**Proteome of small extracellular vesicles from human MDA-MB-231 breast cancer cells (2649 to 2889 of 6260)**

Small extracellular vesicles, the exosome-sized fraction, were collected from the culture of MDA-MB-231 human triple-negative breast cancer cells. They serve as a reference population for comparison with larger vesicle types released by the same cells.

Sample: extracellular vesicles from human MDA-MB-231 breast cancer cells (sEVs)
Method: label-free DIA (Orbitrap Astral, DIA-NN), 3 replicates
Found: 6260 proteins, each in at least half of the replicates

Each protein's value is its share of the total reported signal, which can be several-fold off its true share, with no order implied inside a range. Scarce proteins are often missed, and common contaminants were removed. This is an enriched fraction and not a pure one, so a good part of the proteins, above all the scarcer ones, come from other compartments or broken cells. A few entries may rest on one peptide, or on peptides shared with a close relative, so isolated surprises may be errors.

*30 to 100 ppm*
Alanyl-tRNA editing protein Aarsd1 (AARSD1) [Q9BTE6]: known location: cytoplasm; Acyl-coenzyme A thioesterase 9, mitochondrial (ACOT9) [Q9Y305]: known location: mitochondrion; Amyloid beta A4 precursor protein-binding family B member 1-interacting protein (APBB1IP) [Q7Z5R6]: known location: cell membrane and cell projection; ATPase family AAA domain-containing protein 2 (ATAD2) [Q6PL18]: known location: nucleus; Coiled-coil and C2 domain-containing protein 1A (CC2D1A) [Q6P1N0]: known location: cytoplasm and nucleus; Cyclin-Y-like protein 1 (CCNYL1) [Q8N7R7]: known location: cell membrane; Cilia- and flagella-associated protein 20 (CFAP20) [Q9Y6A4]: known location: nucleus and cytoplasm; Choline kinase alpha (CHKA) [P35790]: known location: cytoplasm and cytosol; CAP-Gly domain-containing linker protein 1 (CLIP1) [P30622]: known location: cytoplasm and cytoskeleton; Connector enhancer of kinase suppressor of ras 3 (CNKSR3) [Q6P9H4]: known location: cytoplasm and apical cell membrane; Probable ATP-dependent RNA helicase DDX49 (DDX49) [Q9Y6V7]: known location: nucleus and nucleolus; Dynein light chain Tctex-type 3 (DYNLT3) [P51808]: known location: nucleus and cytoplasm; Eukaryotic translation initiation factor 4B (EIF4B) [P23588]; Ephrin type-A receptor 4 (EPHA4) [P54764]: known location: cell membrane and cell projection; Peptidyl-prolyl cis-trans isomerase FKBP5 (FKBP5) [Q13451]: known location: cytoplasm and nucleus.
Galactocerebrosidase (GALC) [P54803]: known location: lysosome; Heme oxygenase 2 (HMOX2) [P30519]: known location: microsome membrane and endoplasmic reticulum; Inosine-5'-monophosphate dehydrogenase 1 (IMPDH1) [P20839]: known location: cytoplasm and nucleus; LIX1-like protein (LIX1L) [Q8IVB5]; Low-density lipoprotein receptor-related protein 5 (LRP5) [O75197]: known location: membrane and endoplasmic reticulum; Alpha-mannosidase 2 (MAN2A1) [Q16706]: known location: Golgi; Unconventional myosin-XVIIIa (MYO18A) [Q92614]: known location: Golgi and cytoplasm; N-alpha-acetyltransferase 35, NatC auxiliary subunit (NAA35) [Q5VZE5]: known location: cytoplasm; 5'(3')-deoxyribonucleotidase, cytosolic type (NT5C) [Q8TCD5]: known location: cytoplasm; ADP-ribose glycohydrolase OARD1 (OARD1) [Q9Y530]: known location: nucleus and nucleoplasm; Pericentriolar material 1 protein (PCM1) [Q15154]: known location: cytoplasm and cytoskeleton; Platelet-derived growth factor C (PDGFC) [Q9NRA1]: known location: cytoplasm and cytosol; 3-phosphoinositide-dependent protein kinase 1 (PDPK1) [O15530]: known location: cytoplasm and nucleus; Sister chromatid cohesion protein PDS5 homolog A (PDS5A) [Q29RF7]: known location: nucleus; Prefoldin subunit 6 (PFDN6) [O15212].
Serine/threonine-protein phosphatase 5 (PPP5C) [P53041]: known location: nucleus and cytoplasm; Guanine nucleotide-exchange factor SEC12 (PREB) [Q9HCU5]: known location: endoplasmic reticulum and nucleus; 5'-AMP-activated protein kinase subunit gamma-2 (PRKAG2) [Q9UGJ0]; Pumilio homolog 3 (PUM3) [Q15397]: known location: nucleus and nucleolus; PX domain-containing protein kinase-like protein (PXK) [Q7Z7A4]: known location: cytoplasm and cell membrane; RELT-like protein 1 (RELL1) [Q8IUW5]: known location: cell membrane; Sorbitol dehydrogenase (SORD) [Q00796]: known location: mitochondrion and cell projection; TBC1 domain family member 13 (TBC1D13) [Q9NVG8]: known location: membrane and cytoplasm; Thymidine kinase, cytosolic (TK1) [P04183]: known location: cytoplasm; Transmembrane emp24 domain-containing protein 1 (TMED1) [Q13445]: known location: cell membrane and endoplasmic reticulum; Transportin-2 (TNPO2) [O14787]: known location: cytoplasm and nucleus; E3 ubiquitin-protein ligase TRIM32 (TRIM32) [Q13049]: known location: cytoplasm and mitochondrion; Ubiquitin-like modifier-activating enzyme 7 (UBA7) [P41226]: known location: cytoplasm and nucleus; Vesicle-associated membrane protein 4 (VAMP4) [O75379]: known location: Golgi; WD repeat and HMG-box DNA-binding protein 1 (WDHD1) [O75717]: known location: nucleus and nucleoplasm.
Serine/threonine-protein kinase WNK1 (WNK1) [Q9H4A3]: known location: cytoplasm and nucleus; BUB3-interacting and GLEBS motif-containing protein ZNF207 (ZNF207) [O43670]: known location: nucleus and chromosome.

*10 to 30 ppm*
Putative protein-lysine deacylase ABHD14B (ABHD14B) [Q96IU4]: known location: cytoplasm and nucleus; Target of Nesh-SH3 (ABI3BP) [Q7Z7G0]: known location: secreted; 3-ketoacyl-CoA thiolase, mitochondrial (ACAA2) [P42765]: known location: mitochondrion; Acetyl-coenzyme A synthetase, cytoplasmic (ACSS2) [Q9NR19]: known location: cytoplasm and cytosol; Activin receptor type-2A (ACVR2A) [P27037]: known location: cell membrane; Adhesion G-protein coupled receptor G6 (ADGRG6) [Q86SQ4]: known location: cell membrane; Transcription factor Gibbin (AHDC1) [Q5TGY3]: known location: nucleus and chromosome; Delta-aminolevulinic acid dehydratase (ALAD) [P13716]: known location: cytoplasm and cytosol; Aldehyde dehydrogenase family 16 member A1 (ALDH16A1) [Q8IZ83]; Anaphase-promoting complex subunit 2 (ANAPC2) [Q9UJX6]; Ankyrin repeat and KH domain-containing protein 1 (ANKHD1) [Q8IWZ3]: known location: cytoplasm; AP-1 complex subunit gamma-like 2 (AP1G2) [O75843]: known location: Golgi and cytoplasmic vesicle membrane; Rho GTPase-activating protein 42 (ARHGAP42) [A6NI28]; Rho guanine nucleotide exchange factor 12 (ARHGEF12) [Q9NZN5]: known location: cytoplasm and membrane; Armadillo repeat-containing protein 6 (ARMC6) [Q6NXE6]; Actin-related protein 2/3 complex subunit 1A (ARPC1A) [Q92747]: known location: cytoplasm and cytoskeleton; Activating signal cointegrator 1 complex subunit 2 (ASCC2) [Q9H1I8]: known location: nucleus; V-type proton ATPase 116 kDa subunit a 4 (ATP6V0A4) [Q9HBG4]: known location: apical cell membrane and basolateral cell membrane; BAG family molecular chaperone regulator 5 (BAG5) [Q9UL15].
Beclin-1 (BECN1) [Q14457]: known location: cytoplasm and Golgi; Ribosome biogenesis protein BOP1 (BOP1) [Q14137]: known location: nucleus and nucleolus; Golgi-resident adenosine 3',5'-bisphosphate 3'-phosphatase (BPNT2) [Q9NX62]: known location: Golgi; Transcription factor BTF3 homolog 4 (BTF3L4) [Q96K17]; Caldesmon (CALD1) [Q05682]: known location: cytoplasm and cytoskeleton; Calcium/calmodulin-dependent protein kinase type 1 (CAMK1) [Q14012]: known location: cytoplasm and nucleus; Carbonyl reductase [NADPH] 3 (CBR3) [O75828]: known location: cytoplasm; Coiled-coil domain-containing protein 80 (CCDC80) [Q76M96]: known location: secreted and extracellular space; Programmed cell death 1 ligand 1 (CD274) [Q9NZQ7]: known location: cell membrane and early endosome membrane; Cyclin-dependent kinase 16 (CDK16) [Q00536]: known location: cytoplasm and cytoplasmic vesicle; Cell surface hyaluronidase CEMIP2 (CEMIP2) [Q9UHN6]: known location: cell membrane; Complement factor B (CFB) [P00751]: known location: secreted and cell surface; Inhibitor of nuclear factor kappa-B kinase subunit alpha (CHUK) [O15111]: known location: cytoplasm and nucleus; CDGSH iron-sulfur domain-containing protein 1 (CISD1) [Q9NZ45]: known location: mitochondrion; CDGSH iron-sulfur domain-containing protein 2 (CISD2) [Q8N5K1]: known location: endoplasmic reticulum and mitochondrion; Citron Rho-interacting kinase (CIT) [O14578]: known location: cytoplasm; CLIP-associating protein 1 (CLASP1) [Q7Z460]: known location: cytoplasm and cytoskeleton; Chemerin-like receptor 2 (CMKLR2) [P46091]: known location: cell membrane; Calponin-2 (CNN2) [Q99439].
CCR4-NOT transcription complex subunit 9 (CNOT9) [Q92600]: known location: nucleus and cytoplasm; Coactosin-like protein (COTL1) [Q14019]: known location: cytoplasm and cytoskeleton; Cleavage and polyadenylation specificity factor subunit 7 (CPSF7) [Q8N684]: known location: nucleus and cytoplasm; Carnitine O-acetyltransferase (CRAT) [P43155]: known location: endoplasmic reticulum and peroxisome; Cysteine-rich secretory protein LCCL domain-containing 2 (CRISPLD2) [Q9H0B8]: known location: secreted; Cullin-4A (CUL4A) [Q13619]; D-2-hydroxyglutarate dehydrogenase, mitochondrial (D2HGDH) [Q8N465]: known location: mitochondrion; Dolichyl-diphosphooligosaccharide--protein glycosyltransferase subunit DAD1 (DAD1) [P61803]: known location: endoplasmic reticulum; DAZ-associated protein 1 (DAZAP1) [Q96EP5]: known location: cytoplasm and nucleus; DDB1- and CUL4-associated factor 13 (DCAF13) [Q9NV06]: known location: nucleus and nucleolus; Dynactin subunit 4 (DCTN4) [Q9UJW0]: known location: cytoplasm and cytoskeleton; DCN1-like protein 5 (DCUN1D5) [Q9BTE7]: known location: nucleus and cytoplasm; Density-regulated protein (DENR) [O43583]: known location: cytoplasm; Pre-mRNA-splicing factor ATP-dependent RNA helicase DHX16 (DHX16) [O60231]: known location: nucleus and nucleoplasm; ATP-dependent RNA helicase DHX30 (DHX30) [Q7L2E3]: known location: cytoplasm and mitochondrion; Dynein light chain 1, cytoplasmic (DYNLL1) [P63167]: known location: cytoplasm and cytoskeleton; ELMO domain-containing protein 2 (ELMOD2) [Q8IZ81]; Mammalian ependymin-related protein 1 (EPDR1) [Q9UM22]: known location: lysosome and secreted; General transcription and DNA repair factor IIH helicase subunit XPD (ERCC2) [P18074]: known location: nucleus and cytoplasm.
Endoplasmic reticulum-Golgi intermediate compartment protein 3 (ERGIC3) [Q9Y282]: known location: endoplasmic reticulum and Golgi; Exocyst complex component 8 (EXOC8) [Q8IYI6]: known location: cytoplasm and perinuclear region; Protein FAM98A (FAM98A) [Q8NCA5]; Protein FAM98B (FAM98B) [Q52LJ0]: known location: nucleus and cytoplasm; Fermitin family homolog 1 (FERMT1) [Q9BQL6]: known location: cytoplasm and cytoskeleton; Fumarate hydratase, mitochondrial (FH) [P07954]: known location: mitochondrion and cytoplasm; FHF complex subunit HOOK interacting protein 2A (FHIP2A) [Q5W0V3]; Four-jointed box protein 1 (FJX1) [Q86VR8]: known location: secreted; Peptidyl-prolyl cis-trans isomerase FKBP2 (FKBP2) [P26885]: known location: endoplasmic reticulum; Peptidyl-prolyl cis-trans isomerase FKBP3 (FKBP3) [Q00688]: known location: nucleus; Formin-like protein 3 (FMNL3) [Q8IVF7]: known location: cytoplasm and cell membrane; Ketosamine-3-kinase (FN3KRP) [Q9HA64]; FYVE and coiled-coil domain-containing protein 1 (FYCO1) [Q9BQS8]: known location: cytoplasmic vesicle and autophagosome; Lysosomal alpha-glucosidase (GAA) [P10253]: known location: lysosome; Polypeptide N-acetylgalactosaminyltransferase 1 (GALNT1) [Q10472]: known location: Golgi and secreted; N-acetylgalactosaminyltransferase 7 (GALNT7) [Q86SF2]: known location: Golgi; Glycerophosphodiester phosphodiesterase 1 (GDE1) [Q9NZC3]: known location: cell membrane and cytoplasmic vesicle membrane; Glucosamine 6-phosphate N-acetyltransferase (GNPNAT1) [Q96EK6]: known location: Golgi and endosome membrane; Protein GPR108 (GPR108) [Q9NPR9]: known location: Golgi.
Probable G-protein coupled receptor 150 (GPR150) [Q8NGU9]: known location: cell membrane; Glycogen synthase kinase-3 beta (GSK3B) [P49841]: known location: cytoplasm and nucleus; Maleylacetoacetate isomerase (GSTZ1) [O43708]: known location: cytoplasm; General transcription factor II-I (GTF2I) [P78347]: known location: cytoplasm and nucleus; Trifunctional enzyme subunit alpha, mitochondrial (HADHA) [P40939]: known location: mitochondrion; Protein deacetylase HDAC6 (HDAC6) [Q9UBN7]: known location: cytoplasm and cytoskeleton; Hepatoma-derived growth factor-related protein 2 (HDGFL2) [Q7Z4V5]: known location: nucleus and cytoplasm; Probable E3 ubiquitin-protein ligase HERC1 (HERC1) [Q15751]: known location: membrane and cytoplasm; Heterogeneous nuclear ribonucleoprotein H2 (HNRNPH2) [P55795]: known location: nucleus and nucleoplasm; Estradiol 17-beta-dehydrogenase 11 (HSD17B11) [Q8NBQ5]: known location: endoplasmic reticulum and lipid droplet; Hydroxysteroid dehydrogenase-like protein 2 (HSDL2) [Q6YN16]: known location: peroxisome and mitochondrion; Huntingtin (HTT) [P42858]: known location: cytoplasm and nucleus; Voltage-gated hydrogen channel 1 (HVCN1) [Q96D96]: known location: cell membrane and apical cell membrane; Isopentenyl-diphosphate Delta-isomerase 1 (IDI1) [Q13907]: known location: peroxisome; Interferon-induced transmembrane protein 2 (IFITM2) [Q01629]: known location: cell membrane and lysosome; Interferon alpha/beta receptor 1 (IFNAR1) [P17181]: known location: cell membrane and late endosome; Inositol monophosphatase 1 (IMPA1) [P29218]: known location: cytoplasm; Integrator complex subunit 4 (INTS4) [Q96HW7]: known location: nucleus and cytoplasm; Importin-8 (IPO8) [O15397]: known location: cytoplasm and nucleus.
Protein IWS1 homolog (IWS1) [Q96ST2]: known location: nucleus; Bifunctional arginine demethylase and lysyl-hydroxylase JMJD6 (JMJD6) [Q6NYC1]: known location: nucleus and nucleoplasm; Leucine-rich repeat and calponin homology domain-containing protein 1 (LRCH1) [Q9Y2L9]: known location: cytoplasm; Volume-regulated anion channel subunit LRRC8C (LRRC8C) [Q8TDW0]: known location: cell membrane and endoplasmic reticulum; Volume-regulated anion channel subunit LRRC8D (LRRC8D) [Q7L1W4]: known location: cell membrane and endoplasmic reticulum; U6 snRNA-associated Sm-like protein LSm6 (LSM6) [P62312]: known location: cytoplasm and nucleus; Lysophospholipase-like protein 1 (LYPLAL1) [Q5VWZ2]: known location: cytoplasm and cytosol; Macoilin (MACO1) [Q8N5G2]: known location: nucleus and cell projection; Mannosyl-oligosaccharide 1,2-alpha-mannosidase IA (MAN1A1) [P33908]: known location: Golgi; Dual specificity mitogen-activated protein kinase kinase 1 (MAP2K1) [Q02750]: known location: cytoplasm and cytoskeleton; Mitochondrial fission factor (MFF) [Q9GZY8]: known location: mitochondrion and peroxisome; Alpha-1,3-mannosyl-glycoprotein 4-beta-N-acetylglucosaminyltransferase B (MGAT4B) [Q9UQ53]: known location: Golgi; Mannosyl-oligosaccharide glucosidase (MOGS) [Q13724]: known location: endoplasmic reticulum; Negative elongation factor B (NELFB) [Q8WX92]: known location: nucleus; 60S ribosomal export protein NMD3 (NMD3) [Q96D46]: known location: cytoplasm and nucleus; RNA-binding protein NOB1 (NOB1) [Q9ULX3]: known location: nucleus; Nucleolar and coiled-body phosphoprotein 1 (NOLC1) [Q14978]: known location: nucleus and nucleolus; Neurensin-2 (NRSN2) [Q9GZP1]: known location: membrane; Nuclear pore complex protein Nup160 (NUP160) [Q12769]: known location: nucleus and nuclear pore complex.
Nuclear pore complex protein Nup214 (NUP214) [P35658]: known location: nucleus and nuclear pore complex; 2'-5'-oligoadenylate synthase 3 (OAS3) [Q9Y6K5]: known location: cytoplasm and nucleus; Dynamin-like GTPase OPA1, mitochondrial (OPA1) [O60313]: known location: mitochondrion; Oligosaccharyltransferase complex subunit OSTC (OSTC) [Q9NRP0]: known location: endoplasmic reticulum and membrane; Protein PALS1 (PALS1) [Q8N3R9]: known location: Golgi and cell membrane; Protein mono-ADP-ribosyltransferase PARP12 (PARP12) [Q9H0J9]: known location: nucleus and Golgi; Circadian clock protein PASD1 (PASD1) [Q8IV76]: known location: nucleus; Protocadherin beta-8 (PCDHB8) [Q9UN66]: known location: cell membrane; Phosphorylase b kinase gamma catalytic chain, liver/testis isoform (PHKG2) [P15735]; Pleckstrin homology-like domain family B member 1 (PHLDB1) [Q86UU1]; Putative phospholipase B-like 2 (PLBD2) [Q8NHP8]: known location: lysosome; Pleckstrin homology domain-containing family F member 2 (PLEKHF2) [Q9H8W4]: known location: early endosome membrane and endoplasmic reticulum; Pyridoxal phosphate homeostasis protein (PLPBP) [O94903]; Xaa-Arg dipeptidase (PM20D2) [Q8IYS1]; Mitochondrial-processing peptidase subunit beta (PMPCB) [O75439]: known location: mitochondrion; Putative postmeiotic segregation increased 2-like protein 11 (PMS2P11) [Q13670]; Purine nucleoside phosphorylase (PNP) [P00491]: known location: cytoplasm; DNA polymerase delta subunit 2 (POLD2) [P49005]: known location: nucleus; Serine/threonine-protein phosphatase 2A catalytic subunit beta isoform (PPP2CB) [P62714]: known location: cytoplasm and nucleus.
Serine/threonine-protein phosphatase 2A 65 kDa regulatory subunit A beta isoform (PPP2R1B) [P30154]; Calcineurin subunit B type 1 (PPP3R1) [P63098]: known location: cytoplasm and cytosol; Protein regulator of cytokinesis 1 (PRC1) [O43663]: known location: nucleus and cytoplasm; Transcriptional regulator protein Pur-beta (PURB) [Q96QR8]: known location: nucleus; Queuine tRNA-ribosyltransferase accessory subunit 2 (QTRT2) [Q9H974]: known location: cytoplasm and mitochondrion; Rab GTPase-activating protein 1 (RABGAP1) [Q9Y3P9]: known location: cytoplasm and cytosol; mRNA export factor RAE1 (RAE1) [P78406]: known location: cytoplasm and nucleus; RNA 3'-terminal phosphate cyclase-like protein (RCL1) [Q9Y2P8]: known location: nucleus and nucleolus; Oligoribonuclease, mitochondrial (REXO2) [Q9Y3B8]: known location: mitochondrion and cytoplasm; Replication factor C subunit 1 (RFC1) [P35251]: known location: nucleus; Regulator of G-protein signaling 12 (RGS12) [O14924]: known location: nucleus and cytoplasm; Receptor-interacting serine/threonine-protein kinase 1 (RIPK1) [Q13546]: known location: cytoplasm and cell membrane; Dolichyl-diphosphooligosaccharide--protein glycosyltransferase subunit 2 (RPN2) [P04844]: known location: endoplasmic reticulum; Regulatory-associated protein of mTOR (RPTOR) [Q8N122]: known location: lysosome and cytoplasm; Reticulon-2 (RTN2) [O75298]: known location: endoplasmic reticulum and sarcoplasmic reticulum membrane; Protein S100-A2 (S100A2) [P29034]; Phosphatidylinositol-3-phosphatase SAC1 (SACM1L) [Q9NTJ5]: known location: endoplasmic reticulum and Golgi; Secernin-2 (SCRN2) [Q96FV2]; Adenosine 3'-phospho 5'-phosphosulfate transporter 2 (SLC35B3) [Q9H1N7]: known location: Golgi.
Neutral amino acid transporter 9 (SLC38A9) [Q8NBW4]: known location: lysosome and late endosome membrane; Solute carrier family 41 member 1 (SLC41A1) [Q8IVJ1]: known location: cell membrane and basolateral cell membrane; SWI/SNF-related matrix-associated actin-dependent regulator of chromatin subfamily A member 1 (SMARCA1) [P28370]: known location: nucleus and chromosome; SWI/SNF complex subunit SMARCC2 (SMARCC2) [Q8TAQ2]: known location: nucleus; Nonsense-mediated mRNA decay factor SMG8 (SMG8) [Q8ND04]; NHP2-like protein 1 (SNU13) [P55769]: known location: nucleus and nucleolus; Sorting nexin-18 (SNX18) [Q96RF0]: known location: endomembrane system and endosome membrane; Sorting nexin-5 (SNX5) [Q9Y5X3]: known location: endosome and early endosome; Sorting nexin-8 (SNX8) [Q9Y5X2]: known location: early endosome membrane; Sperm-associated antigen 1 (SPAG1) [Q07617]: known location: cytoplasm and dynein axonemal particle; Kinetochore protein Spc24 (SPC24) [Q8NBT2]: known location: nucleus and chromosome; Serine/arginine-rich splicing factor 10 (SRSF10) [O75494]: known location: nucleus and cytoplasm; Syntaxin-10 (STX10) [O60499]: known location: Golgi; Succinate--CoA ligase [ADP-forming] subunit beta, mitochondrial (SUCLA2) [Q9P2R7]: known location: mitochondrion; Nesprin-2 (SYNE2) [Q8WXH0]: known location: nucleus and sarcoplasmic reticulum membrane; Threonine--tRNA ligase, mitochondrial (TARS2) [Q9BW92]: known location: mitochondrion; Tubulin-folding cofactor B (TBCB) [Q99426]: known location: cytoplasm and cytoskeleton; Tubulin-specific chaperone E (TBCE) [Q15813]: known location: cytoplasm and cytoskeleton; Serine/threonine-protein kinase TBK1 (TBK1) [Q9UHD2]: known location: cytoplasm.
Protein THEM6 (THEM6) [Q8WUY1]: known location: secreted; Metalloproteinase inhibitor 1 (TIMP1) [P01033]: known location: secreted; Transmembrane protein 184B (TMEM184B) [Q9Y519]: known location: membrane; Transmembrane protein 54 (TMEM54) [Q969K7]: known location: membrane; Nucleoprotein TPR (TPR) [P12270]: known location: nucleus and nuclear pore complex; Trafficking protein particle complex subunit 6B (TRAPPC6B) [Q86SZ2]: known location: Golgi and endoplasmic reticulum; E3 ubiquitin-protein ligase TRIP12 (TRIP12) [Q14669]: known location: nucleus and nucleoplasm; Twinfilin-2 (TWF2) [Q6IBS0]: known location: cytoplasm and cytoskeleton; Ubiquitin-associated and SH3 domain-containing protein B (UBASH3B) [Q8TF42]: known location: cytoplasm and nucleus; Ubiquitin-conjugating enzyme E2 C (UBE2C) [O00762]; (E3-independent) E2 ubiquitin-conjugating enzyme (UBE2O) [Q9C0C9]: known location: cytoplasm and nucleus; Ubiquitin carboxyl-terminal hydrolase isozyme L5 (UCHL5) [Q9Y5K5]: known location: cytoplasm and nucleus; E3 UFM1-protein ligase 1 (UFL1) [O94874]: known location: endoplasmic reticulum and cytoplasm; UL16-binding protein 3 (ULBP3) [Q9BZM4]: known location: cell membrane; Uroporphyrinogen decarboxylase (UROD) [P06132]: known location: cytoplasm and cytosol; Ubiquitin carboxyl-terminal hydrolase 32 (USP32) [Q8NFA0]: known location: Golgi; WD repeat and FYVE domain-containing protein 3 (WDFY3) [Q8IZQ1]: known location: nucleus and cytoplasm; Protein Wnt-5b (WNT5B) [Q9H1J7]: known location: secreted and extracellular space; Pre-mRNA-splicing factor SYF1 (XAB2) [Q9HCS7]: known location: nucleus.
Exportin-6 (XPO6) [Q96QU8]: known location: nucleus and cytoplasm; 3'-5' RNA helicase YTHDC2 (YTHDC2) [Q9H6S0]: known location: cytoplasm and perinuclear region; Palmitoyltransferase ZDHHC8 (ZDHHC8) [Q9ULC8]: known location: Golgi and mitochondrion; Cytoplasmic 60S subunit biogenesis factor ZNF622 (ZNF622) [Q969S3]: known location: cytoplasm and nucleus.